Iron-regulated surface determinant protein A (isdA) in Staphylococcus aureus

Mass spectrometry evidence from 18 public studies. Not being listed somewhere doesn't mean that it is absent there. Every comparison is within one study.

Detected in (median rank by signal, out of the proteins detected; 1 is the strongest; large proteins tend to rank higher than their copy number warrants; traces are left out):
- cultured cells | #540 of 1500 (10 studies, middle half 360 to 580)

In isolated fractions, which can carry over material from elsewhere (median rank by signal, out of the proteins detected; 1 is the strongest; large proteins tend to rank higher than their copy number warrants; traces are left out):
- cultured cells, cell surface | #24 of 540 (2 studies, 10 to 38)
- cultured cells, culture medium | #42 of 550 (4 studies, 35 to 140)

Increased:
- Staphylococcus aureus NCTC8325 cultures in Mueller-Hinton broth | stationary phase vs exponential phase | 2.5x (n=4)
- Staphylococcus aureus strain BPH2760 cultured cells | pooled human serum (2 h) vs RPMI 1640 medium (2 h) | 13x (n=6)
- Staphylococcus aureus strain BPH2819 cultured cells | pooled human serum (2 h) vs RPMI 1640 medium (2 h) | 4.5x (n=6)
- Staphylococcus aureus Newman cells recovered from titanium discs after 24 h | nanopillar surface NW-850-5 vs smooth titanium control surface | 1.5x (n=3)
- Staphylococcus aureus USA300 JE2 strains grown in Mueller-Hinton broth | monensin-resistant mutant 2 vs susceptible parent strain | 2x (n=2)
- Staphylococcus aureus USA300 JE2 strains grown in Mueller-Hinton broth | monensin-resistant mutant 3 vs susceptible parent strain | 2.1x (n=2)
- Staphylococcus aureus USA300 JE2 strains grown in Mueller-Hinton broth | monensin-resistant mutant 4 vs susceptible parent strain | 2x (n=2)
- Staphylococcus aureus USA300 LAC wild-type cells grown in TSB | 500 µM 2,2-dipyridyl (6 h) vs untreated | 48x (n=3)
- Staphylococcus aureus JE2 (MRSA) cultures grown on agar | growth on bovine serum vs growth on BHI | 28x (n=5)
- Staphylococcus aureus NCTC 8325 bacteria adhered to 3D-printed Ti-6Al-4V ELI surfaces for 8 h | TiO2 nanotube surface vs plain 3D-printed titanium surface | 2.4x (n=3)

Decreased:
- S. aureus Newman cultured in TSB | crizotinib (0.5x MIC, 1 h) vs untreated | 1.7x (n=3)
- S. aureus Newman cultured in TSB | crizotinib (0.5x MIC, 2 h) vs untreated | 1.7x (n=3)
- cells of Staphylococcus aureus USA300 LAC grown in TSB | 6 h vs 3 h of growth | 1.8x (n=4)
- cells of Staphylococcus aureus USA300 LAC grown in TSB | 16 h vs 3 h of growth | 1.8x (n=4)
- secreted proteins from Staphylococcus aureus USA300 LAC cultures grown in TSB | 16 h vs 3 h of growth | 2.3x (n=4)
- Staphylococcus aureus JE2 (MRSA) cultures grown on agar | growth in milk vs growth on bovine serum | 29x (n=5)